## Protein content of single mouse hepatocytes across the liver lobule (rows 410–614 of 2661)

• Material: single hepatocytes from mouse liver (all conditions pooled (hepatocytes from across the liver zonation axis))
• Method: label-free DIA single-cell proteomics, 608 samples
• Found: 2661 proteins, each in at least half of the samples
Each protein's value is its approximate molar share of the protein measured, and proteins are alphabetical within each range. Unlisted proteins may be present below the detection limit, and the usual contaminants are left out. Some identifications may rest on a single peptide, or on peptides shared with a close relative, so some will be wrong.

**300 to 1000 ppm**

| gene name | protein name |
| --- | --- |
| Acadsb | Short/branched chain specific acyl-CoA dehydrogenase, mitochondrial |
| Acat2 | Acetyl-CoA acetyltransferase, cytosolic |
| Acox2 | Peroxisomal acyl-coenzyme A oxidase 2 |
| Agxt | Alanine--glyoxylate aminotransferase |
| Ak4 | Adenylate kinase 4, mitochondrial |
| Apoa1 | Apolipoprotein A-I |
| Asgr1 | Asialoglycoprotein receptor 1 |
| Atox1 | Copper transport protein ATOX1 |
| Baat | Bile acid-CoA:amino acid N-acyltransferase |
| Calu | Calumenin |
| Ces2a | Pyrethroid hydrolase Ces2a |
| Ces2c | Acylcarnitine hydrolase |
| Cfl1 | Cofilin-1 |
| Chchd4 | Mitochondrial intermembrane space import and assembly protein 40 |
| Cldn3 | Claudin-3 |
| Clpp | ATP-dependent Clp protease proteolytic subunit, mitochondrial |
| Cnpy2 | Protein canopy homolog 2 |
| Comt | Catechol O-methyltransferase |
| Coq8a | Atypical kinase COQ8A, mitochondrial |
| Cpt1a | Carnitine O-palmitoyltransferase 1, liver isoform |
| Cryz | Quinone oxidoreductase |
| Cyp2a12 | Cytochrome P450 2A12 |
| Cyp2c29 | Cytochrome P450 2C29 |
| Cyp2d9 | Cytochrome P450 2D9 |
| Cyp2f2 | Cytochrome P450 2F2 |
| Dad1 | Dolichyl-diphosphooligosaccharide--protein glycosyltransferase subunit DAD1 |
| Decr2 | Peroxisomal 2,4-dienoyl-CoA reductase [(3E)-enoyl-CoA-producing] |
| Dnajb11 | DnaJ homolog subfamily B member 11 |
| Dnajc3 | DnaJ homolog subfamily C member 3 |
| Elovl2 | Very long chain fatty acid elongase 2 |
| Fads1 | Acyl-CoA (8-3)-desaturase |
| Fam136a | Protein FAM136A |
| Fam162a | Protein FAM162A |
| Fbl | rRNA 2'-O-methyltransferase fibrillarin |
| Gls2 | Glutaminase liver isoform, mitochondrial |
| Gsta3 | Glutathione S-transferase A3 |
| H1-5 | Histone H1.5 |
| Hagh | Hydroxyacylglutathione hydrolase, mitochondrial |
| Hmgn2 | Non-histone chromosomal protein HMG-17 |
| Hnrnpu | Heterogeneous nuclear ribonucleoprotein U |
| Hp | Haptoglobin |
| Hsd3b3 | 3 beta-hydroxysteroid dehydrogenase/Delta 5-->4-isomerase type 3 |
| Hsdl2 | Hydroxysteroid dehydrogenase-like protein 2 |
| Hyou1 | Hypoxia up-regulated protein 1 |
| Isoc2a | Isochorismatase domain-containing protein 2A |
| Lap3 | Cytosol aminopeptidase |
| Ldhd | Probable D-lactate dehydrogenase, mitochondrial |
| Lman2 | Vesicular integral-membrane protein VIP36 |
| Lyrm4 | LYR motif-containing protein 4 |
| Mesd | LRP chaperone MESD |
| Mrps23 | Small ribosomal subunit protein mS23 |
| Mtarc1 | Mitochondrial amidoxime-reducing component 1 |
| Mtdh | Protein LYRIC |
| Mydgf | Myeloid-derived growth factor |
| Myo1b | Unconventional myosin-Ib |
| Ncl | Nucleolin |
| Ociad1 | OCIA domain-containing protein 1 |
| Pam16 | Mitochondrial import inner membrane translocase subunit TIM16 |
| Park7 | Parkinson disease protein 7 homolog |
| Pccb | Propionyl-CoA carboxylase beta chain, mitochondrial |
| Pfn1 | Profilin-1 |
| Pon1 | Serum paraoxonase/arylesterase 1 |
| Prdx6 | Peroxiredoxin-6 |
| Prxl2a | Peroxiredoxin-like 2A |
| Rab18 | Ras-related protein Rab-18 |
| Rab5c | Ras-related protein Rab-5C |
| Rab6a | Ras-related protein Rab-6A |
| Ran | GTP-binding nuclear protein Ran |
| Rpl15 | Large ribosomal subunit protein eL15 |
| Rps14 | Small ribosomal subunit protein uS11 |
| Rps15a | Small ribosomal subunit protein uS8 |
| Rrbp1 | Ribosome-binding protein 1 |
| Sar1b | Small COPII coat GTPase SAR1B |
| Sec11a | Signal peptidase complex catalytic subunit SEC11A |
| Sec22b | Vesicle-trafficking protein SEC22b |
| Slc38a4 | Sodium-coupled neutral amino acid transporter 4 |
| Snd1 | Staphylococcal nuclease domain-containing protein 1 |
| Snu13 | NHP2-like protein 1 |
| Spcs2 | Signal peptidase complex subunit 2 |
| Sqor | Sulfide:quinone oxidoreductase, mitochondrial |
| Ssr1 | Translocon-associated protein subunit alpha |
| Stbd1 | Starch-binding domain-containing protein 1 |
| Stoml2 | Stomatin-like protein 2, mitochondrial |
| Tfam | Transcription factor A, mitochondrial |
| Tmed4 | Transmembrane emp24 domain-containing protein 4 |
| Tmed9 | Transmembrane emp24 domain-containing protein 9 |
| Tmem11 | Transmembrane protein 11, mitochondrial |
| Tmem254 | Transmembrane protein 254 |
| Tomm40 | Mitochondrial import receptor subunit TOM40 homolog |
| Ttc36 | Tetratricopeptide repeat protein 36 |
| Txndc12 | Thioredoxin domain-containing protein 12 |
| Ugt1a6 | UDP-glucuronosyltransferase 1A6 |
| Ugt3a2 | UDP-glucuronosyltransferase 3A2 |
| Vapb | Vesicle-associated membrane protein-associated protein B |

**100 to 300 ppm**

| symbol | protein name |
| --- | --- |
| Abcb11 | Bile salt export pump |
| Acot1 | Acyl-coenzyme A thioesterase 1 |
| Acsm3 | Acyl-coenzyme A synthetase ACSM3, mitochondrial |
| Adhfe1 | Hydroxyacid-oxoacid transhydrogenase, mitochondrial |
| Agxt2 | Alanine--glyoxylate aminotransferase 2, mitochondrial |
| Aldh1l1 | Cytosolic 10-formyltetrahydrofolate dehydrogenase |
| Ap2m1 | AP-2 complex subunit mu |
| Apool | MICOS complex subunit Mic27 |
| Atad3a | ATPase family AAA domain-containing protein 3A |
| Atp2a2 | Sarcoplasmic/endoplasmic reticulum calcium ATPase 2 |
| Bsg | Basigin |
| C1qbp | Complement component 1 Q subcomponent-binding protein, mitochondrial |
| Ca3 | Carbonic anhydrase 3 |
| Clta | Clathrin light chain A |
| Cmtm4 | CKLF-like MARVEL transmembrane domain-containing protein 4 |
| Coq7 | NADPH-dependent 3-demethoxyubiquinone 3-hydroxylase, mitochondrial |
| Cpt2 | Carnitine O-palmitoyltransferase 2, mitochondrial |
| Ctsz | Cathepsin Z |
| Cyc1 | Cytochrome c1, heme protein, mitochondrial |
| Cyp1a2 | Cytochrome P450 1A2 |
| Cyp3a25 | Cytochrome P450 3A25 |
| Cyp4a12b | Cytochrome P450 4A12B |
| Dlat | Dihydrolipoyllysine-residue acetyltransferase component of pyruvate dehydrogenase complex, mitochondrial |
| Dld | Dihydrolipoyl dehydrogenase, mitochondrial |
| Dnajc19 | Mitochondrial import inner membrane translocase subunit TIM14 |
| Eef1b | Elongation factor 1-beta |
| Eef1d | Elongation factor 1-delta |
| Erh | Enhancer of rudimentary homolog |
| Erp44 | Endoplasmic reticulum resident protein 44 |
| Ethe1 | Persulfide dioxygenase ETHE1, mitochondrial |
| Fads2 | Acyl-CoA 6-desaturase |
| Fdx1 | Adrenodoxin, mitochondrial |
| Fdxr | NADPH:adrenodoxin oxidoreductase, mitochondrial |
| Fkbp11 | Peptidyl-prolyl cis-trans isomerase FKBP11 |
| Fmo1 | Flavin-containing monooxygenase 1 |
| Gfer | FAD-linked sulfhydryl oxidase ALR |
| Gfm1 | Elongation factor G, mitochondrial |
| Glyctk | Glycerate kinase |
| Gnb2 | Guanine nucleotide-binding protein G(I)/G(S)/G(T) subunit beta-2 |
| Gulo | L-gulonolactone oxidase |
| H2ac21 | Histone H2A type 2-B |
| H6pd | GDH/6PGL endoplasmic bifunctional protein |
| Hacd3 | Very-long-chain (3R)-3-hydroxyacyl-CoA dehydratase 3 |
| Hacl1 | 2-hydroxyacyl-CoA lyase 1 |
| Hdhd3 | Haloacid dehalogenase-like hydrolase domain-containing protein 3 |
| Hibadh | 3-hydroxyisobutyrate dehydrogenase, mitochondrial |
| Hnrnpab | Heterogeneous nuclear ribonucleoprotein A/B |
| Hnrnpc | Heterogeneous nuclear ribonucleoproteins C1/C2 |
| Hsd17b10 | 3-hydroxyacyl-CoA dehydrogenase type-2 |
| Inmt | Indolethylamine N-methyltransferase |
| Isg15 | Ubiquitin-like protein ISG15 |
| Iyd | Iodotyrosine deiodinase 1 |
| Kyat3 | Kynurenine--oxoglutarate transaminase 3 |
| Letm1 | Mitochondrial proton/calcium exchanger protein |
| Lgals9 | Galectin-9 |
| Lonp1 | Lon protease homolog, mitochondrial |
| Mal2 | Protein MAL2 |
| Map2k1 | Dual specificity mitogen-activated protein kinase kinase 1 |
| Mbl2 | Mannose-binding protein C |
| Mcee | Methylmalonyl-CoA epimerase, mitochondrial |
| Mlycd | Malonyl-CoA decarboxylase, mitochondrial |
| Mtatp8 | ATP synthase F(0) complex subunit 8 |
| Mttp | Microsomal triglyceride transfer protein large subunit |
| Ndufaf2 | NADH dehydrogenase [ubiquinone] 1 alpha subcomplex assembly factor 2 |
| Ndufaf4 | NADH dehydrogenase [ubiquinone] 1 alpha subcomplex assembly factor 4 |
| Ndufb6 | NADH dehydrogenase [ubiquinone] 1 beta subcomplex subunit 6 |
| Ndufb7 | NADH dehydrogenase [ubiquinone] 1 beta subcomplex subunit 7 |
| Ndufs5 | NADH dehydrogenase [ubiquinone] iron-sulfur protein 5 |
| Ndufv1 | NADH dehydrogenase [ubiquinone] flavoprotein 1, mitochondrial |
| Nfs1 | Cysteine desulfurase |
| Nfu1 | NFU1 iron-sulfur cluster scaffold homolog, mitochondrial |
| Nono | Non-POU domain-containing octamer-binding protein |
| Nop10 | H/ACA ribonucleoprotein complex subunit 3 |
| Nucb1 | Nucleobindin-1 |
| Pa2g4 | Proliferation-associated protein 2G4 |
| Plpbp | Pyridoxal phosphate homeostasis protein |
| Ppa1 | Inorganic pyrophosphatase |
| Ppa2 | Inorganic pyrophosphatase 2, mitochondrial |
| Ptbp1 | Polypyrimidine tract-binding protein 1 |
| Q91WE4 | UPF0729 protein C18orf32 homolog |
| Rmdn1 | Regulator of microtubule dynamics protein 1 |
| Rmdn3 | Regulator of microtubule dynamics protein 3 |
| Rpl18a | Large ribosomal subunit protein eL20 |
| Rpl19 | Large ribosomal subunit protein eL19 |
| Rpl32 | Large ribosomal subunit protein eL32 |
| Rpl5 | Large ribosomal subunit protein uL18 |
| Rps27 | Small ribosomal subunit protein eS27 |
| Rps5 | Small ribosomal subunit protein uS7 |
| Rpsa | Small ribosomal subunit protein uS2 |
| Selenbp2 | Selenium-binding protein 2 |
| Slc25a4 | ADP/ATP translocase 1 |
| Slc2a2 | Solute carrier family 2, facilitated glucose transporter member 2 |
| Slc67a1 | Solute carrier family 22 member 18 |
| Slco1b2 | Solute carrier organic anion transporter family member 1B2 |
| Slirp | SRA stem-loop-interacting RNA-binding protein, mitochondrial |
| Snrpd2 | Small nuclear ribonucleoprotein Sm D2 |
| Sord | Sorbitol dehydrogenase |
| Spr | Sepiapterin reductase |
| Srsf1 | Serine/arginine-rich splicing factor 1 |
| Srsf3 | Serine/arginine-rich splicing factor 3 |
| Tex264 | Testis-expressed protein 264 homolog |
| Timm10 | Mitochondrial import inner membrane translocase subunit Tim10 |
| Timm21 | Mitochondrial import inner membrane translocase subunit Tim21 |
| Tmprss13 | Transmembrane protease serine 13 |
| Tomm5 | Mitochondrial import receptor subunit TOM5 homolog |
| Ufm1 | Ubiquitin-fold modifier 1 |
| Uqcrh | Cytochrome b-c1 complex subunit 6, mitochondrial |
| Vamp4 | Vesicle-associated membrane protein 4 |
| Vamp8 | Vesicle-associated membrane protein 8 |
| Vcp | Transitional endoplasmic reticulum ATPase |
| Vti1b | Vesicle transport through interaction with t-SNAREs homolog 1B |